CXCL12, Stromal cell-derived factor 1 in Homo sapiens

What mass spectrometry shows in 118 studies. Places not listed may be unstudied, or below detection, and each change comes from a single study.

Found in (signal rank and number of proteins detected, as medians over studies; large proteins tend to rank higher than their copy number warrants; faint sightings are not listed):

• NP/inner annulus fibrosus; rank 140 of 990 (1 study)
• articular cartilage deep zone; rank 53 of 99 (1 study)
• nucleus pulposus; rank 160 of 830 (1 study)
• inner annulus fibrosus; rank 180 of 970 (1 study)
• occipital artery; rank 370 of 4200 (1 study)
• arterial media; rank 160 of 670 (1 study)
• intervertebral disc; rank 230 of 1400 (1 study)
• lens capsule; rank 160 of 680 (2 studies, 120 to 200)
• temporal artery; rank 420 of 4200 (1 study)
• articular cartilage middle zone; rank 72 of 110 (1 study)
• aortic valve; rank 510 of 3800 (1 study)
• outer annulus fibrosus; rank 390 of 1500 (1 study)
• stem cell-derived islets; rank 760 of 4700 (1 study)
• urine; rank 510 of 2000 (7 studies, 200 to 1000)
• carotid atherosclerotic plaque; rank 780 of 4400 (1 study)
• ovary; rank 620 of 2300 (1 study)
• cultured adipocytes; rank 1100 of 6000 (1 study)
• cerebrospinal fluid; rank 540 of 1200 (5 studies, 430 to 850)
• thoracic aorta; rank 1400 of 6800 (1 study)
• cartilage; rank 420 of 620 (1 study)
• carotid artery; rank 830 of 2200 (1 study)
• intervertebral disc (Homo sapiens with Mycobacterium tuberculosis); rank 670 of 1400 (1 study)
• skin fibroblasts; rank 1200 of 3800 (3 studies, 1100 to 3800)
• heart; rank 1300 of 4300 (2 studies, 470 to 2200)
• meninges; rank 1100 of 3100 (1 study)
• HFFF2 cells; rank 1700 of 6700 (1 study)
• femoral artery; rank 1300 of 3600 (1 study)
• skull bone marrow; rank 1500 of 4300 (1 study)
• skin; rank 1700 of 4700 (5 studies, 1500 to 2800)
• dermal fibroblasts; rank 1900 of 5900 (3 studies, 1400 to 3100)
• blood platelets; rank 1100 of 1900 (1 study)
• retinal pigment epithelium; rank 2100 of 7100 (1 study)
• right atrial appendage; rank 1600 of 3900 (1 study)
• induced pluripotent stem cells; rank 2500 of 8000 (4 studies, 2300 to 4600)
• olfactory mucosa; rank 1600 of 3300 (1 study)
• cardiac fibroblasts; rank 1800 of 3900 (1 study)
• trophectoderm-like cells; rank 2700 of 8600 (1 study)
• vertebra bone marrow; rank 2200 of 5400 (1 study)
• pelvis bone marrow; rank 2300 of 5500 (1 study)
• synovial membrane; rank 2600 of 7000 (1 study)
• gingival fibroblasts (Homo sapiens with Human alphaherpesvirus 1); rank 2200 of 5200 (1 study)
• anus; rank 1600 of 2600 (1 study)
• HFFF-TERT fibroblasts; rank 2600 of 6900 (2 studies, 1900 to 3300)
• thyroid; rank 1500 of 2200 (1 study)
• cartilage chondrocytes; rank 1800 of 3100 (1 study)
• anterior lens capsule; rank 2400 of 5500 (1 study)
• mesangial cells; rank 2700 of 6800 (1 study)
• melanoma; rank 2600 of 6100 (2 studies, 1300 to 3800)
• articular chondrocytes; rank 2800 of 7200 (1 study)
• liver; rank 2400 of 5100 (3 studies, 2100 to 2900)
• dental pulp stem cells; rank 2300 of 4400 (1 study)
• HFFF-TERT fibroblasts (Homo sapiens with Vaccinia virus); rank 3000 of 6900 (2 studies, 2100 to 3800)
• platelets; rank 2300 of 3800 (2 studies, 2200 to 2400)
• foreskin fibroblasts; rank 3400 of 7200 (1 study)
• AC16 cells (Homo sapiens with Severe acute respiratory syndrome coronavirus 2); rank 2700 of 4400 (1 study)
• myotubes; rank 2900 of 4800 (1 study)
• cardiac organoids; rank 3000 of 5200 (2 studies, 2500 to 3500)
• fibroblasts; rank 3600 of 7000 (2 studies, 3000 to 4200)
• breast; rank 3700 of 7300 (1 study)
• midbrain organoids; rank 3500 of 6300 (1 study)
• lung; rank 3800 of 7300 (4 studies, 600 to 5200)
• osteoblasts; rank 3800 of 7100 (1 study)
• myocardium; rank 3500 of 6000 (1 study)
• telencephalic organoids; rank 3600 of 5900 (1 study)
• pancreatic stroma; rank 3400 of 5300 (1 study)
• fibroblasts (Homo sapiens with Murine respirovirus); rank 4300 of 7300 (1 study)
• iPSC-derived cardiomyocytes; rank 4200 of 6500 (3 studies, 4100 to 5200)
• embryonic stem cells; rank 4700 of 8100 (2 studies, 3700 to 5700)
• HFFF-TERT fibroblasts (Homo sapiens with human cytomegalovirus); rank 4900 of 7300 (1 study)
• embryoid bodies; rank 5800 of 9500 (1 study)
• blood outgrowth endothelial cells; rank 5800 of 8300 (1 study)

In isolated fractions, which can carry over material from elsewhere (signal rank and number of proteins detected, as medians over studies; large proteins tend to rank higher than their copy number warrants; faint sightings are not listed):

• dental pulp stem cells, culture medium; rank 170 of 2300 (1 study)
• ASC52telo cells, extracellular vesicles; rank 300 of 3700 (1 study)
• stem cells from human exfoliated deciduous teeth, culture medium; rank 240 of 2100 (1 study)
• Man-13 embryonic stem cells, culture medium; rank 250 of 2300 (1 study)
• iPSC-derived cardiac fibroblast matrix, decellularized extracellular matrix; rank 440 of 5700 (1 study)
• urine, extracellular vesicles; rank 330 of 2800 (2 studies, 89 to 570)
• bone marrow mesenchymal stromal cells, culture medium; rank 310 of 1900 (1 study)
• blood plasma, depleted of abundant proteins; rank 570 of 3500 (2 studies, 270 to 870)
• lung, insoluble fraction; rank 390 of 1400 (1 study)
• vascular smooth muscle cells, extracellular vesicles; rank 1100 of 3900 (1 study)

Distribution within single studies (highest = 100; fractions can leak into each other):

• foreskin fibroblasts 100, induced pluripotent stem cells 19, embryoid bodies 11
• foreskin fibroblasts 100, embryoid bodies 16, embryonic stem cells 16
• foreskin fibroblasts 100, embryonic stem cells 35, embryoid bodies 35

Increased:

• 6 Gy irradiation (48 h) vs untreated, in PBRM1 knockout cells [human 1BR3-hTERT immortalized fibroblasts]: 1.9× (n=2)
• osteogenic induction for 14 days vs growth medium (day 0), mock control cells [human ASC/TERT1 adipose-derived mesenchymal stem cells carrying an empty vector]: 13× (n=3)
• osteogenic induction for 14 days vs growth medium (day 0), control shRNA cells [human ASC/TERT1 adipose-derived mesenchymal stem cells carrying a control shRNA vector]: quantified only in shCtrl day 14 (n=3)
• 0.3 µM Compound X (18 h) vs DMSO vehicle [primary human intrahepatic cholangiocytes grown in culture]: 1.8× (n=3)
• 3 µM Compound X (18 h) vs DMSO vehicle [primary human intrahepatic cholangiocytes grown in culture]: 2× (n=3)
• 10 mM FAC vs untreated [human Huh7 hepatoma cells]: quantified only in 10 mM FAC (n=4)
• 10 mM FAC with copper vs untreated [human Huh7 hepatoma cells]: quantified only in 10 mM Cu-FAC (n=4)
• pro-fibrotic conditions (no bFGF, higher seeding density) vs control (bFGF) [decellularized extracellular matrix deposited by iPSC-derived cardiac fibroblasts]: 3× (n=3)
• day 60 vs day 5 of maturation, cTnC D65A mutant [human iPSC-derived cardiomyocytes]: quantified only in D65A day 60 flat (n=3)
• hypoxia (1% O2, 48 h) then 5-day normoxic recovery vs normoxia at day 25 [iPSC-derived kidney organoids at day 25 of differentiation]: 2.5× (n=4)
• TGF-β1 vs untreated [human LX-2 hepatic stellate cell line lysates]: 2.2× (n=6)
• TGFb1 (20 ng/ml, 5 h) vs untreated, both with control siRNA [conditioned medium of immortalized Duchenne muscular dystrophy human myotubes]: 5.8× (n=3)
• TGFb1 (20 ng/ml, 5 h) vs untreated, both with SETDB1 knockdown [conditioned medium of immortalized Duchenne muscular dystrophy human myotubes]: 4.7× (n=3)
• day 60 vs day 40 [intact dorsal forebrain-enriched telencephalic organoids grown from human H9 embryonic stem cells]: 1.4× (n=3)
• day 90 vs day 60 [intact dorsal forebrain-enriched telencephalic organoids grown from human H9 embryonic stem cells]: 1.8× (n=3)

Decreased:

• HSL siRNA knockdown vs control GFP siRNA [conditioned medium of human adipocytes differentiated in culture from adipose-derived stem cells]: 1.7× (n=8)
• COVID-19 patients vs healthy controls [high-abundance-protein-depleted serum from adult humans]: 1.6× (n=7)
• CHIR99021 vs untreated [concentrated conditioned medium of human bone marrow-derived multipotent stromal cells cultured in serum-free medium]: 2.1× (n=4)
• CHIR99021 plus IFN-gamma vs untreated [concentrated conditioned medium of human bone marrow-derived multipotent stromal cells cultured in serum-free medium]: 2× (n=4)
• high-grade (degraded) vs low-grade (intact) cartilage from the same patients [chondrocytes freshly isolated from knee cartilage of people with osteoarthritis]: 1.4× (n=68)
• embryoid bodies vs iPSCs [embryoid bodies differentiated from human hi12 iPSCs vs human hi12 induced pluripotent stem cells]: 1.7× (n=3)
• HSV-1 infection 36 h vs 0 h [human gingival fibroblasts cultured in vitro]: 2.1× (n=3)
• HSV-1 infection 48 h vs 0 h [human gingival fibroblasts cultured in vitro]: 2.7× (n=3)
• HSV-1 infection 72 h vs 0 h [human gingival fibroblasts cultured in vitro]: 2.2× (n=3)
• vaccinia virus 6 h vs 18 h mock [human HFFF-TERT fibroblasts]: 1.4× (n=3)
• vaccinia virus 8 h vs 18 h mock [human HFFF-TERT fibroblasts]: 1.5× (n=3)
• vaccinia virus 12 h vs 18 h mock [human HFFF-TERT fibroblasts]: 1.7× (n=3)
• vaccinia virus 18 h vs 18 h mock [human HFFF-TERT fibroblasts]: 1.9× (n=3)
• MVA infection (8 h) vs mock-infected [human HFFF-TERT telomerase-immortalised foreskin fibroblasts]: 1.5× (n=2)
• MVA infection (12 h) vs mock-infected [human HFFF-TERT telomerase-immortalised foreskin fibroblasts]: 1.5× (n=2)
• MVA infection (18 h) vs mock-infected [human HFFF-TERT telomerase-immortalised foreskin fibroblasts]: 1.6× (n=2)
• MVA infection with cytosine arabinoside (18 h) vs mock-infected [human HFFF-TERT telomerase-immortalised foreskin fibroblasts]: 1.6× (n=2)
• serum starvation (0.01% FBS, 1 day) vs complete medium [proliferative early-passage human IMR90 lung fibroblasts]: quantified only in untreated (n=3)
• hydrogen peroxide (2 h, lysed 24 h later) vs untreated [proliferative early-passage human IMR90 lung fibroblasts]: quantified only in untreated (n=3)
• Ngn2-induced neurons (18 days) vs hiPSCs [human hiPSC-derived Ngn2-induced neurons vs human hiPSCs]: 13× (n=2)
• iPSC 201B7 vs parental dermal fibroblasts [human induced pluripotent stem cells 201B7 vs human dermal fibroblasts HDF1388 in culture]: 2.1× (n=3)
• day 3 of neuronal differentiation vs undifferentiated iPSCs [human KOLF2.1J iPSCs differentiated into neurons in culture]: 2.9× (n=5)
• day 10 of neuronal differentiation vs undifferentiated iPSCs [human KOLF2.1J iPSCs differentiated into neurons in culture]: 20× (n=5)
• day 28 of neuronal differentiation vs undifferentiated iPSCs [human KOLF2.1J iPSCs differentiated into neurons in culture]: quantified only in day 0 (n=5)
• hypoxia (1% O2, 48 h) vs normoxia at day 20 [iPSC-derived kidney organoids at day 20 of differentiation]: 1.8× (n=4)
• large cell carcinoma vs adenocarcinoma [early-stage non-small cell lung cancer tumours]: 1.4× (n=22)
• large cell neuroendocrine carcinoma vs adenocarcinoma [early-stage non-small cell lung cancer tumours]: 1.6× (n=10)
• IGF1 supplementation vs none, day 3 of differentiation [primary human myotubes differentiated in culture from skeletal muscle myoblasts in serum-free medium]: 1.7× (n=4)
• day 10 vs day 1 of differentiation, without IGF1 [primary human myotubes differentiated in culture from skeletal muscle myoblasts in serum-free medium]: 2.5× (n=4)
• day 10 vs day 1 of differentiation, with IGF1 [primary human myotubes differentiated in culture from skeletal muscle myoblasts in serum-free medium]: 1.7× (n=4)
• 12 h after enzymatic dissociation vs undissociated monolayer [human induced pluripotent stem cell-derived retinal pigment epithelium monolayers]: 3.3× (n=3)
• 48 h after enzymatic dissociation vs undissociated monolayer [human induced pluripotent stem cell-derived retinal pigment epithelium monolayers]: 2.6× (n=3)
• 10 µM TBBPS vs DMSO (4 days) [in vitro differentiated human SGBS adipocytes]: quantified only in DMSO 4 days (n=4)
• 2 days after wounding vs 1 day after wounding [full-thickness skin biopsies from leg wounds of healthy older adults]: 1.4× (n=14)
• 7 days after wounding vs 1 day after wounding [full-thickness skin biopsies from leg wounds of healthy older adults]: 1.5× (n=14)

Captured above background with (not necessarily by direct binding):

• nanoparticle set A enrichment vs no nanoparticles [human cerebrospinal fluid peptides in the flow-through of mixed-mode anion exchange glycopeptide enrichment]: 10× (n=2)
• nanoparticle set B enrichment vs no nanoparticles [human cerebrospinal fluid peptides in the flow-through of mixed-mode anion exchange glycopeptide enrichment]: 4.1× (n=2)

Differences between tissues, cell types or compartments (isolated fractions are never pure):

• primary adipocytes vs stromal vascular fraction [Homo sapiens]: 3.3× lower (n=7)
• cultured fibroblasts vs cultured keratinocytes [Homo sapiens]: quantified only in fibroblasts (n=5)
• fibroblasts vs iPSCs [Homo sapiens]: 5.3× higher (n=3)
• foreskin fibroblasts vs H9 embryonic stem cells [Homo sapiens]: 6.4× higher (n=3)
• foreskin fibroblasts vs HS980 embryonic stem cells [Homo sapiens]: 2.9× higher (n=3)